## BCAP31, B-cell receptor-associated protein in Oryctolagus cuniculus

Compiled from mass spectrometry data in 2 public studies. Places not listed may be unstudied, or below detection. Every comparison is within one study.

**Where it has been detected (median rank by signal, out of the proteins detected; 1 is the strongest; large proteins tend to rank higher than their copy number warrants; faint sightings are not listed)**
  heart left ventricle [#490 of 4300 (1 study)]
  liver [#450 of 1100 (1 study)]
  liver (Oryctolagus cuniculus with Rabbit haemorrhagic disease virus) [#590 of 1200 (1 study)]